# Caenorhabditis elegans Peptidase_M3 domain-containing protein (CELE_ZK550.3)

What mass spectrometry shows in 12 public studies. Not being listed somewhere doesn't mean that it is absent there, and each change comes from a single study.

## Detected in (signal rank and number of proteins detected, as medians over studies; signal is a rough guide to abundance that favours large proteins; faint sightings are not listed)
- young adult; #670 of 5200 (2 studies, 620 to 720)
- whole organism; #1100 of 3800 (3 studies, 930 to 2100)
- gonad; #930 of 2500 (1 study)
- larva; #1100 of 3300 (1 study)
- intestine; #1100 of 2100 (1 study)
- whole body; #1700 of 5100 (3 studies, 1500 to 2600)
- adult worm; #1100 of 2100 (1 study)
- dauer larva; #1500 of 3100 (1 study)

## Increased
- insoluble fraction of lysate from non-synchronized hsp-17 deletion Caenorhabditis elegans heated at 37 °C | added Sip1 vs no added chaperone | 3.3-fold (n=4)

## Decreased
- single whole adult Caenorhabditis elegans worms | adult day 10 vs adult day 1 | 2.1-fold (n=10)
- single whole adult Caenorhabditis elegans worms | adult day 5 vs adult day 1 | 1.9-fold (n=11)
- soluble fraction of lysate from non-synchronized hsp-17 deletion Caenorhabditis elegans heated at 37 °C | added Sip1 vs no added chaperone | 1.6-fold (n=4)
- whole adult C. elegans worms | day 5 vs day 1 of adulthood, wild type | 1.8-fold (n=4)

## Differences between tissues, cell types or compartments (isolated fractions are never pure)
- Caenorhabditis elegans | gonad vs intestine | 3.5-fold higher (n=3)